## 5580036 – NADH dehydrogenase [ubiquinone] 1 beta subcomplex subunit 9 in Aedes aegypti [Q16TI5]

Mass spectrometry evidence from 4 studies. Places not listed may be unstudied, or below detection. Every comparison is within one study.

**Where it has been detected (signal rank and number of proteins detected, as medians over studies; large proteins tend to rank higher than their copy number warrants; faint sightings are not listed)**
• midgut [#290 of 2900 (1 study)]
• testis (Aedes aegypti with Wolbachia pipientis) [#500 of 2400 (1 study)]
• larva [#340 of 860 (1 study)]
• Aag-2 cells (Aedes aegypti with Chikungunya virus) [#730 of 1300 (1 study)]

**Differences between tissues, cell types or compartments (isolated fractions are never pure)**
• early embryo vs testis [Aedes aegypti]: 5.7x lower (n=3)